# LOC100273945 – 26S protease regulatory subunit S10B homolog B in Zea mays

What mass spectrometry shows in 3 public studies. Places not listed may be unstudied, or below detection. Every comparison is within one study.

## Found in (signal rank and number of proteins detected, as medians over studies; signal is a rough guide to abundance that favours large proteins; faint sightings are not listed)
  root [#940 of 1600 (2 studies, 700 to 1200)]

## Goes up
  PEG osmotic stress vs control in sensitive line — leaves of popcorn maize seedlings of the osmotic-sensitive inbred line 1877-3 — quantified only in Sensitive PEG (n=3)

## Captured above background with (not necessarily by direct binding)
  BAM1D-TurboID pull-down vs LTI6A-TurboID control pull-down — streptavidin pull-downs from shoot apices of maize plants treated with biotin — 2.2-fold (n=3)